**Z-ring associated protein G (PP_1309) in Pseudomonas putida**

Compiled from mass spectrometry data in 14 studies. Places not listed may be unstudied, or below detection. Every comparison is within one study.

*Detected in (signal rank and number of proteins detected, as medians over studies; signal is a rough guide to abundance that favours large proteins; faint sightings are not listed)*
* cultured cells; no. 530 of 2000 (14 studies, middle half 450 to 750)

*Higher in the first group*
* isoprenol vs no isoprenol, in Pseudomonas putida KT2440 strain HGL0640 cultured in M9 glucose medium: 1.7-fold (n=3)
* CRISPRi PP_0812+PP_0813+PP_1317 vs control strain, in Pseudomonas putida KT2440 CRISPRi strains engineered for isoprenol production: 1.7-fold (n=3)
* 0.2 mM NaF vs no NaF in crcB deletion, in Pseudomonas putida KT2440 cells in early exponential growth: 2.9-fold (n=3)
* 50 uM PQQ vs DMSO, start-phase culture, in Pseudomonas putida KT2440 cells: 1.7-fold (n=4)